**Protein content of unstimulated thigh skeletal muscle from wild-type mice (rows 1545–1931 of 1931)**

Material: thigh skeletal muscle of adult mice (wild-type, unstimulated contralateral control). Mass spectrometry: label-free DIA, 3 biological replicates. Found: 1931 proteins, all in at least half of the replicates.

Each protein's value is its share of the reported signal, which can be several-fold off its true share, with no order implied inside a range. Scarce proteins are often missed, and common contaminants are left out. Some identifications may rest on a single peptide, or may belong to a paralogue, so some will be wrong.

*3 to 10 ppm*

| gene | protein |
| --- | --- |
| 2310061I04Rik | RIKEN cDNA 2310061I04 gene |
| Aarsd1 | Alanyl-tRNA editing protein Aarsd1 |
| Abcf1 | ATP-binding cassette sub-family F member 1 |
| Abhd5 | 1-acylglycerol-3-phosphate O-acyltransferase ABHD5 |
| Ablim2 | Actin-binding LIM protein 2 |
| Acp6 | Lysophosphatidic acid phosphatase type 6 |
| Actr10 | Actin-related protein 10 |
| Adck1 | AarF domain-containing protein kinase 1 |
| Ago2 | Protein argonaute-2 |
| Agpat1 | 1-acyl-sn-glycerol-3-phosphate acyltransferase alpha |
| Ahcyl2/Ahcyl1 | Putative adenosylhomocysteinase 3 |
| Alg3 | Dol-P-Man:Man(5)GlcNAc(2)-PP-Dol alpha-1,3-mannosyltransferase |
| Anpep | Aminopeptidase N |
| Aoc3 | Amine oxidase [copper-containing] 3 |
| Ap1b1 | AP-1 complex subunit beta-1 |
| Ap3d1 | AP-3 complex subunit delta-1 |
| Apoe | Apolipoprotein E |
| Arfgap2 | ADP-ribosylation factor GTPase-activating protein 2 |
| Arih2 | E3 ubiquitin-protein ligase ARIH2 |
| Arl1 | ADP-ribosylation factor-like protein 1 |
| Arpc1a | Actin-related protein 2/3 complex subunit 1A |
| Asb2 | Ankyrin repeat and SOCS box protein 2 |
| Atp13a1 | Endoplasmic reticulum transmembrane helix translocase |
| Atp2b1 | Plasma membrane calcium-transporting ATPase 1 |
| Atp6v1h | V-type proton ATPase subunit H |
| Aup1 | Lipid droplet-regulating VLDL assembly factor AUP1 |
| Bckdhb | 2-oxoisovalerate dehydrogenase subunit beta, mitochondrial |
| Bcs1l | Mitochondrial chaperone BCS1 |
| Bnip3 | BCL2/adenovirus E1B 19 kDa protein-interacting protein 3 |
| Bola2 | BolA-like protein 2 |
| Cacng6 | Voltage-dependent calcium channel gamma-6 subunit |
| Cacybp | Calcyclin-binding protein |
| Capg | Macrophage-capping protein |
| Carm1 | Histone-arginine methyltransferase CARM1 |
| Cars1 | Cysteine--tRNA ligase, cytoplasmic |
| Cd47 | Leukocyte surface antigen CD47 |
| Cdkn1b | Cyclin-dependent kinase inhibitor 1B |
| Cdnf | Cerebral dopamine neurotrophic factor |
| Celf2 | CUGBP Elav-like family member 2 |
| Cfb | Complement factor B |
| Chordc1 | Cysteine and histidine-rich domain-containing protein 1 |
| Chp1 | Calcineurin B homologous protein 1 |
| Clptm1 | Putative lipid scramblase CLPTM1 |
| Cobl | Protein cordon-bleu |
| Col5a1 | Collagen alpha-1(V) chain |
| Col6a5 | Collagen alpha-5(VI) chain |
| Col6a6 | Collagen alpha-6(VI) chain |
| Copa | Coatomer subunit alpha |
| Copb1 | Coatomer subunit beta |
| Crip1 | Cysteine-rich protein 1 |
| Cul4a | Cullin-4A |
| Cyp4f39 | Cytochrome P450, family 4, subfamily f, polypeptide 39 |
| Dap3 | Small ribosomal subunit protein mS29 |
| Dcakd | Dephospho-CoA kinase domain-containing protein |
| Dctn1 | Dynactin subunit 1 |
| Dffa | DNA fragmentation factor subunit alpha |
| Dhrs11 | Dehydrogenase/reductase SDR family member 11 |
| Dhrs7b | Dehydrogenase/reductase SDR family member 7B |
| Dhx15 | ATP-dependent RNA helicase DHX15 |
| Dkc1 | H/ACA ribonucleoprotein complex subunit DKC1 |
| Dnajb5 | DnaJ homolog subfamily B member 5 |
| Dpep1 | Dipeptidase 1 |
| Dpp9 | Dipeptidyl peptidase 9 |
| Dusp28 | Dual specificity phosphatase 28 |
| Dync1li2 | Cytoplasmic dynein 1 light intermediate chain 2 |
| Eef1e1 | Eukaryotic translation elongation factor 1 epsilon-1 |
| Efhd2 | EF-hand domain-containing protein D2 |
| Eif1ax | Eukaryotic translation initiation factor 1A, X-chromosomal |
| Eif3e | Eukaryotic translation initiation factor 3 subunit E |
| Eif3l | Eukaryotic translation initiation factor 3 subunit L |
| Eif3m | Eukaryotic translation initiation factor 3 subunit M |
| Eif4a3 | Eukaryotic initiation factor 4A-III |
| Eif4g2 | Eukaryotic translation initiation factor 4 gamma 2 |
| Eif5b | Eukaryotic translation initiation factor 5B |
| Eif6 | Eukaryotic translation initiation factor 6 |
| Emc1 | ER membrane protein complex subunit 1 |
| Emc2 | ER membrane protein complex subunit 2 |
| Emc9 | ER membrane protein complex subunit 9 |
| Ensa | Alpha-endosulfine |
| Erap1 | Endoplasmic reticulum aminopeptidase 1 |
| Erlin2/Erlin1 | Erlin-2 |
| Erp44 | Endoplasmic reticulum resident protein 44 |
| Esyt1 | Extended synaptotagmin-1 |
| F13a1 | Coagulation factor XIII A chain |
| Fbln5 | Fibulin-5 |
| Flii | Protein flightless-1 homolog |
| Flnb | Filamin-B |
| Fmo1 | Flavin-containing monooxygenase 1 |
| Fmo2 | Dimethylaniline monooxygenase [N-oxide-forming] 2 |
| Fn3krp | Ketosamine-3-kinase |
| Fnta | Protein farnesyltransferase/geranylgeranyltransferase type-1 subunit alpha |
| Fundc1 | FUN14 domain-containing protein 1 |
| G6pc3 | Glucose-6-phosphatase 3 |
| Ganab | Neutral alpha-glucosidase AB |
| Gfm2 | Ribosome-releasing factor 2, mitochondrial |
| Gimap4 | GTPase IMAP family member 4 |
| Glul | Glutamine synthetase |
| Gm20425 | Predicted gene 20425 |
| Gmppa | Mannose-1-phosphate guanylyltransferase regulatory subunit alpha |
| Golt1b | Vesicle transport protein GOT1B |
| Gphn | Gephyrin |
| Gsta4 | Glutathione S-transferase A4 |
| H3c2 | Histone H3.2 |
| Hacd3 | Very-long-chain (3R)-3-hydroxyacyl-CoA dehydratase 3 |
| Hars1 | Histidine--tRNA ligase, cytoplasmic |
| Hbs1l | HBS1-like protein |
| Hdlbp | Vigilin |
| Hikeshi | Protein Hikeshi |
| Hint3 | Adenosine 5'-monophosphoramidase HINT3 |
| Hmgcl | Hydroxymethylglutaryl-CoA lyase, mitochondrial |
| Hp | Haptoglobin |
| Hsd11b1 | 11-beta-hydroxysteroid dehydrogenase 1 |
| Hspa12b | Heat shock 70 kDa protein 12B |
| Hsph1 | Heat shock protein 105 kDa |
| Huwe1 | E3 ubiquitin-protein ligase HUWE1 |
| Iba57 | Iron-sulfur cluster assembly factor IBA57, mitochondrial |
| Igfn1 | Immunoglobulin-like and fibronectin type III domain-containing protein 1 |
| Impdh2 | Inosine-5'-monophosphate dehydrogenase 2 |
| Inhca | Inhibitor of carbonic anhydrase |
| Inppl1 | Phosphatidylinositol 3,4,5-trisphosphate 5-phosphatase 2 |
| Isoc1 | Isochorismatase domain-containing protein 1 |
| Itgb1bp2 | Integrin beta-1-binding protein 2 |
| Itih1 | Inter-alpha-trypsin inhibitor heavy chain H1 |
| Itih2 | Inter-alpha-trypsin inhibitor heavy chain H2 |
| Itih4 | Inter alpha-trypsin inhibitor, heavy chain 4 |
| Khdrbs1 | KH domain-containing, RNA-binding, signal transduction-associated protein 1 |
| Kif5b | Kinesin-1 heavy chain |
| Kpna4 | Importin subunit alpha-3 |
| Ktn1 | Kinectin |
| Lactb2 | Endoribonuclease LACTB2 |
| Lbr | Delta(14)-sterol reductase LBR |
| Ldhd | Probable D-lactate dehydrogenase, mitochondrial |
| Lhpp | Phospholysine phosphohistidine inorganic pyrophosphate phosphatase |
| Lmnb2 | Lamin-B2 |
| Lmod2 | Leiomodin-2 |
| Lpin1 | Phosphatidate phosphatase LPIN1 |
| Lpl | Lipoprotein lipase |
| Lpp | Lipoma-preferred partner homolog |
| Lrrc47 | Leucine-rich repeat-containing protein 47 |
| Lsm5 | U6 snRNA-associated Sm-like protein LSm5 |
| Man2a2 | Alpha-mannosidase 2x |
| Man2c1 | Alpha-mannosidase 2C1 |
| Maoa | Amine oxidase [flavin-containing] A |
| Mapre1 | Microtubule-associated protein RP/EB family member 1 |
| Marcks | Myristoylated alanine-rich C-kinase substrate |
| Mat2a | S-adenosylmethionine synthase isoform type-2 |
| Mcu | Calcium uniporter protein, mitochondrial |
| Mfap4 | Microfibril-associated glycoprotein 4 |
| Mff | Mitochondrial fission factor |
| Mfsd3 | Major facilitator superfamily domain-containing protein 3 |
| Mlycd | Malonyl-CoA decarboxylase, mitochondrial |
| Mpc1 | Mitochondrial pyruvate carrier 1 |
| Mri1 | Methylthioribose-1-phosphate isomerase |
| Mrpl1 | Large ribosomal subunit protein uL1m |
| Mrpl10 | Large ribosomal subunit protein uL10m |
| Mrpl22 | Large ribosomal subunit protein uL22m |
| Mrpl38 | Large ribosomal subunit protein mL38 |
| Mrpl39 | Large ribosomal subunit protein mL39 |
| Mrpl49 | Large ribosomal subunit protein mL49 |
| Mrps15 | Small ribosomal subunit protein uS15m |
| Mrps2 | Small ribosomal subunit protein uS2m |
| Mrps23 | Small ribosomal subunit protein mS23 |
| Mrps25 | Small ribosomal subunit protein mS25 |
| Mrps5 | Small ribosomal subunit protein uS5m |
| Mrps9 | Small ribosomal subunit protein uS9m |
| Msra | Mitochondrial peptide methionine sulfoxide reductase |
| mt-Co3 | Cytochrome c oxidase subunit 3 |
| Mterf2 | Transcription termination factor 2, mitochondrial |
| Mtfr1l | Mitochondrial fission regulator 1-like |
| Mtm1 | Myotubularin |
| Mybbp1a | Myb-binding protein 1A |
| Mycbp | c-Myc-binding protein |
| Myl9 | Myosin regulatory light polypeptide 9 |
| Myorg | Myogenesis-regulating glycosidase |
| Naa25 | N-alpha-acetyltransferase 25, NatB auxiliary subunit |
| Ndufaf5 | Arginine-hydroxylase NDUFAF5, mitochondrial |
| Nedd8 | Ubiquitin-like protein NEDD8 |
| Nfs1 | Cysteine desulfurase |
| Nit1 | Deaminated glutathione amidase |
| Nlrx1 | NLR family member X1 |
| Npepl1 | Probable aminopeptidase NPEPL1 |
| Nrbp1 | Nuclear receptor-binding protein |
| Nsf | Vesicle-fusing ATPase |
| Nudt8 | Mitochondrial coenzyme A diphosphatase NUDT8 |
| Ociad1 | OCIA domain-containing protein 1 |
| Orm1 | Alpha-1-acid glycoprotein 1 |
| Osbp | Oxysterol-binding protein 1 |
| Osbpl1a | Oxysterol-binding protein-related protein 1 |
| Ostf1 | Osteoclast-stimulating factor 1 |
| Otud6b | Deubiquitinase OTUD6B |
| Pak2 | Serine/threonine-protein kinase PAK 2 |
| Palld | Palladin |
| Pam16 | Mitochondrial import inner membrane translocase subunit TIM16 |
| Pcmtd1 | Protein-L-isoaspartate O-methyltransferase domain-containing protein 1 |
| Pdxk | Pyridoxal kinase |
| Pea15 | Astrocytic phosphoprotein PEA-15 |
| Pecr | Peroxisomal trans-2-enoyl-CoA reductase |
| Pex19 | Peroxisomal biogenesis factor 19 |
| Pgm2l1 | Glucose 1,6-bisphosphate synthase |
| Phykpl | 5-phosphohydroxy-L-lysine phospho-lyase |
| Pin4 | Peptidyl-prolyl cis-trans isomerase NIMA-interacting 4 |
| Pmpcb | Mitochondrial-processing peptidase subunit beta |
| Pnpla8 | Calcium-independent phospholipase A2-gamma |
| Ppic | Peptidyl-prolyl cis-trans isomerase C |
| Ppp2r5a | Serine/threonine-protein phosphatase 2A 56 kDa regulatory subunit alpha isoform |
| Ppp2r5d | Serine/threonine-protein phosphatase 2A 56 kDa regulatory subunit |
| Ppp3cb | Serine/threonine-protein phosphatase 2B catalytic subunit beta isoform |
| Ppp5c | Serine/threonine-protein phosphatase 5 |
| Prkcq | Protein kinase C theta type |
| Prkcsh | Glucosidase 2 subunit beta |
| Prnp | Major prion protein |
| Prpf19 | Pre-mRNA-processing factor 19 |
| Prps1l1 | Phosphoribosyl pyrophosphate synthetase 1-like 1 |
| Psip1 | PC4 and SFRS1-interacting protein |
| Ptcd3 | Small ribosomal subunit protein mS39 |
| Pter | N-acetyltaurine hydrolase |
| Ptges3 | Prostaglandin E synthase 3 |
| Ptpa | Serine/threonine-protein phosphatase 2A activator |
| Ptpn11 | Tyrosine-protein phosphatase non-receptor type 11 |
| Purb | Transcriptional regulator protein Pur-beta |
| Rab35 | Ras-related protein Rab-35 |
| Rab5b | Ras-related protein Rab-5B |
| Rab8a | Ras-related protein Rab-8A |
| Rap1gds1 | Rap1 GTPase-GDP dissociation stimulator 1 |
| Rbm3 | RNA-binding protein 3 |
| Rcn2 | Reticulocalbin-2 |
| Reep1 | Receptor expression-enhancing protein 1 |
| Rpl3 | Large ribosomal subunit protein uL3 |
| Rps29 | Small ribosomal subunit protein uS14 |
| Rps6kb2 | Ribosomal protein S6 kinase beta-2 |
| Rraga | Ras-related GTP-binding protein A |
| Rrm1 | Ribonucleoside-diphosphate reductase large subunit |
| RTRAF | RNA transcription, translation and transport factor protein |
| Ruvbl1 | RuvB-like 1 |
| Rwdd1 | RWD domain-containing protein 1 |
| S100a11 | Protein S100-A11 |
| S100a13 | Protein S100-A13 |
| S100a9 | Protein S100-A9 |
| Scarb2 | Lysosome membrane protein 2 |
| Scoc | Short coiled-coil protein |
| Sec23a | Protein transport protein Sec23A |
| Senp8 | Sentrin-specific protease 8 |
| Sephs2 | Selenide, water dikinase 2 |
| Serhl | Serine hydrolase-like protein |
| Serpinf1 | Pigment epithelium-derived factor |
| Setd3 | Actin-histidine N-methyltransferase |
| Setd7 | Histone-lysine N-methyltransferase SETD7 |
| Sf3b3 | Splicing factor 3B subunit 3 |
| Sfpq | Splicing factor, proline- and glutamine-rich |
| Sfxn3 | Sideroflexin-3 |
| Slc25a35 | Solute carrier family 25 member 35 |
| Slc25a42 | Mitochondrial coenzyme A transporter SLC25A42 |
| Spag7 | Sperm-associated antigen 7 |
| Srp14 | Signal recognition particle 14 kDa protein |
| Stat3 | Signal transducer and activator of transcription 3 |
| Steap4 | Metalloreductase STEAP4 |
| Stk38 | Serine/threonine-protein kinase 38 |
| Stxbp3 | Syntaxin-binding protein 3 |
| Sun2 | SUN domain-containing protein 2 |
| Svil | Supervillin |
| Sync | Syncoilin |
| Tbl2 | Transducin beta-like protein 2 |
| Tefm | Transcription elongation factor, mitochondrial |
| Thbs1 | Thrombospondin-1 |
| Timm9 | Mitochondrial import inner membrane translocase subunit Tim9 |
| Tmem14c | Transmembrane protein 14C |
| Tmem43 | Transmembrane protein 43 |
| Tmx3 | Protein disulfide-isomerase TMX3 |
| Tollip | Toll-interacting protein |
| Tomm34 | Mitochondrial import receptor subunit TOM34 |
| Tor1aip1 | Torsin-1A-interacting protein 1 |
| Tpp1 | Tripeptidyl-peptidase 1 |
| Trip10 | Cdc42-interacting protein 4 |
| Txnrd2 | Thioredoxin reductase 2, mitochondrial |
| U2af1l4/U2af1 | Splicing factor U2AF 26 kDa subunit |
| Uap1l1 | UDP-N-acetylhexosamine pyrophosphorylase-like protein 1 |
| Ubap2l | Ubiquitin-associated protein 2-like |
| Ubl4a | Ubiquitin-like protein 4A |
| Ubxn4 | UBX domain-containing protein 4 |
| Ubxn6 | UBX domain-containing protein 6 |
| Urod | Uroporphyrinogen decarboxylase |
| Usp13 | Ubiquitin carboxyl-terminal hydrolase 13 |
| Usp24 | Ubiquitin carboxyl-terminal hydrolase 24 |
| Usp47 | Ubiquitin carboxyl-terminal hydrolase 47 |
| Usp9x | Ubiquitin carboxyl-terminal hydrolase 9X |
| Vasp | Vasodilator-stimulated phosphoprotein |
| Vbp1 | Prefoldin subunit 3 |
| Vps28 | Vacuolar protein sorting-associated protein 28 homolog |
| Wipi1 | WD repeat domain phosphoinositide-interacting protein 1 |
| Xdh | Xanthine dehydrogenase/oxidase |
| Xpo1 | Exportin-1 |
| Zyx | Zyxin |

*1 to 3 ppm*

| gene | protein name |
| --- | --- |
| Acss1 | Acetyl-coenzyme A synthetase 2-like, mitochondrial |
| Alkbh3 | Alpha-ketoglutarate-dependent dioxygenase alkB homolog 3 |
| Amy1 | Alpha-amylase 1 |
| Arih1 | E3 ubiquitin-protein ligase ARIH1 |
| Arpc2 | Actin-related protein 2/3 complex subunit 2 |
| Atp6v1g1 | V-type proton ATPase subunit G 1 |
| Bcap31 | B-cell receptor-associated protein 31 |
| Brcc3 | Lys-63-specific deubiquitinase BRCC36 |
| Cap1 | Adenylyl cyclase-associated protein 1 |
| Cav2 | Caveolin-2 |
| Ccdc124 | Coiled-coil domain-containing protein 124 |
| Copg1 | Coatomer subunit gamma-1 |
| Cox20 | Cytochrome c oxidase assembly protein COX20, mitochondrial |
| Ctnna1 | Catenin alpha-1 |
| Ctnnd1 | Catenin delta-1 |
| Ctsl | Procathepsin L |
| Dhx9 | ATP-dependent RNA helicase A |
| Diaph1 | Protein diaphanous homolog 1 |
| Drg2 | Developmentally-regulated GTP-binding protein 2 |
| Eif2b1 | Translation initiation factor eIF2B subunit alpha |
| Eif4g3 | Eukaryotic translation initiation factor 4 gamma 3 |
| Fgf1 | Fibroblast growth factor 1 |
| Fitm2 | Acyl-coenzyme A diphosphatase FITM2 |
| Gcn1 | Stalled ribosome sensor GCN1 |
| Grcc10 | Protein C10 |
| Hook3 | Protein Hook homolog 3 |
| Hsbp1 | Heat shock factor-binding protein 1 |
| Inpp1 | Inositol polyphosphate 1-phosphatase |
| Kcmf1 | E3 ubiquitin-protein ligase KCMF1 |
| Lifr | Leukemia inhibitory factor receptor |
| Limch1 | LIM and calponin homology domains-containing protein 1 |
| Lipe | Hormone-sensitive lipase |
| Lrrc2 | Leucine-rich repeat-containing protein 2 |
| Lsmem1 | Leucine-rich single-pass membrane protein 1 |
| Mapk8 | Mitogen-activated protein kinase 8 |
| Mettl7a1 | MCG20149, isoform CRA_a |
| Micu3 | Calcium uptake protein 3, mitochondrial |
| Mrps10 | Small ribosomal subunit protein uS10m |
| Mrrf | Ribosome-recycling factor, mitochondrial |
| Mtg1 | Mitochondrial ribosome-associated GTPase 1 |
| Ncln | BOS complex subunit NCLN |
| Nde1/Ndel1 | Nuclear distribution protein nudE homolog 1 |
| Ntpcr | Cancer-related nucleoside-triphosphatase homolog |
| Nudt18 | 8-oxo-dGDP phosphatase NUDT18 |
| Nup155 | Nuclear pore complex protein Nup155 |
| Optn | Optineurin |
| Parvb | Beta-parvin |
| Pin1 | Peptidyl-prolyl cis-trans isomerase NIMA-interacting 1 |
| Pls3 | Plastin-3 |
| Polr2h | DNA-directed RNA polymerases I, II, and III subunit RPABC3 |
| Pon2 | Serum paraoxonase/arylesterase 2 |
| Ppp6r3 | Serine/threonine-protein phosphatase 6 regulatory subunit 3 |
| Prkca/Prkcb | Protein kinase C alpha type |
| Psme2 | Proteasome activator complex subunit 2 |
| Pxmp2 | Peroxisomal membrane protein 2 |
| Rdh14 | Retinol dehydrogenase 14 |
| Rps6ka3 | Ribosomal protein S6 kinase alpha-3 |
| S100b | Protein S100-B |
| Sdf2 | Stromal cell-derived factor 2 |
| Sdhaf2 | Succinate dehydrogenase assembly factor 2, mitochondrial |
| Sec24a | Protein transport protein Sec24A |
| Sec31a | Protein transport protein Sec31A |
| Sf3b1 | Splicing factor 3B subunit 1 |
| Sgta | Small glutamine-rich tetratricopeptide repeat-containing protein alpha |
| Slfn5 | Schlafen family member 5 |
| Snrpd1 | Small nuclear ribonucleoprotein Sm D1 |
| Srp68 | Signal recognition particle subunit SRP68 |
| Thnsl2 | Threonine synthase-like 2 |
| Tmem126b | Complex I assembly factor TMEM126B, mitochondrial |
| Tmx2 | Thioredoxin-related transmembrane protein 2 |
| Tppp | Tubulin polymerization-promoting protein |
| Ubqln4 | Ubiquilin-4 |
| Ufl1 | E3 UFM1-protein ligase 1 |
| Usp7 | Ubiquitin carboxyl-terminal hydrolase 7 |
| Zmpste24 | CAAX prenyl protease 1 homolog |
| Zng1 | Zinc-regulated GTPase metalloprotein activator 1 |

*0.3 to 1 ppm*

| gene name | protein |
| --- | --- |
| Ablim1 | Actin-binding LIM protein 1 |
| Atl3 | Atlastin-3 |
| Atp6v1c1 | V-type proton ATPase subunit C 1 |
| Chmp7 | Charged multivesicular body protein 7 |
| Ctf1 | Cardiotrophin-1 |
| Eif4ebp1 | Eukaryotic translation initiation factor 4E-binding protein 1 |
| Hk1 | Hexokinase-1 |
| Hmbs | Porphobilinogen deaminase |
| Hnrnpl | Heterogeneous nuclear ribonucleoprotein L |
| Ipo9 | Importin-9 |
| Luc7l3 | Luc7-like protein 3 |
| Mrpl46 | Large ribosomal subunit protein mL46 |
| Pecam1 | Platelet endothelial cell adhesion molecule |
| Por | NADPH--cytochrome P450 reductase |
| Rilpl1 | RILP-like protein 1 |
| Skic8 | Superkiller complex protein 8 |
| Sts | Steryl-sulfatase |
| Vps37c | Vacuolar protein sorting-associated protein 37C |

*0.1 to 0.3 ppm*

| symbol | protein |
| --- | --- |
| Mecp2 | Methyl-CpG-binding protein 2 |